== CCT6B T-complex protein 1 subunit zeta 2 in Arabidopsis thaliana [Q8L7N0] ==

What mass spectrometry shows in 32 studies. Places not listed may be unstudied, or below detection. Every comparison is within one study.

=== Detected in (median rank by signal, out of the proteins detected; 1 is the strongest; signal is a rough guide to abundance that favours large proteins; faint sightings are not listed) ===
embryo	no. 340 of 1900 (1 study)
mature pollen	no. 500 of 3700 (1 study)
seedling	no. 1000 of 4700 (11 studies, middle half 650 to 1600)
root	no. 1800 of 5700 (6 studies, 1300 to 3700)
whole plant	no. 1700 of 4900 (3 studies, 1000 to 5800)
cell suspension culture	no. 1800 of 4800 (1 study)
rosette	no. 2200 of 4600 (2 studies, 1500 to 3000)
cultured cells	no. 2200 of 3500 (3 studies, 1700 to 3000)
seed	no. 3900 of 7800 (1 study)
shoot	no. 3200 of 5200 (4 studies, 2300 to 4100)

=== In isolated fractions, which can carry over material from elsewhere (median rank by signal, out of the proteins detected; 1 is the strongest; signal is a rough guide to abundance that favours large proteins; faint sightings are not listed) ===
cell suspension culture, soluble fraction	no. 1600 of 6000 (1 study)

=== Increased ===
G. diazotrophicus PAL5 volatiles (21 days) vs no volatiles [roots of Arabidopsis thaliana seedlings]: 3.1x (n=3)
gun1-101 clpc1 double mutant (20 days) vs wild type (11 days) [seedlings of Arabidopsis thaliana Col-0]: quantified only in gun1 clpc1 double (n=3)

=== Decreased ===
24 h white light vs 0 h (etiolated) [whole seedlings of Arabidopsis thaliana Col-0 grown 3 days in the dark]: 1.7x (n=3)
48 h white light vs 0 h (etiolated) [whole seedlings of Arabidopsis thaliana Col-0 grown 3 days in the dark]: 1.6x (n=3)
72 h white light vs 0 h (etiolated) [whole seedlings of Arabidopsis thaliana Col-0 grown 3 days in the dark]: 1.6x (n=3)
96 h white light vs 0 h (etiolated) [whole seedlings of Arabidopsis thaliana Col-0 grown 3 days in the dark]: 2.8x (n=3)